**carboxypeptidase b1, RE13502p, Drosophila melanogaster [Q9VS67]**

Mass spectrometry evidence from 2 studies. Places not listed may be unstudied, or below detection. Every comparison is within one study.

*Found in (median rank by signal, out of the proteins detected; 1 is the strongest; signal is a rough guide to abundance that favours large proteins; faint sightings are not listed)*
midgut [no. 600 of 1400 (1 study)]

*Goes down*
P. entomophila infection (6 h) vs uninfected [dissected guts of adult male Drosophila melanogaster]: 2.1x (n=5)
P. entomophila infection (16 h) vs uninfected [dissected guts of adult male Drosophila melanogaster]: 3.1x (n=5)
P. entomophila infection (16 h) vs uninfected [dissected guts of adult female Drosophila melanogaster]: 4.4x (n=5)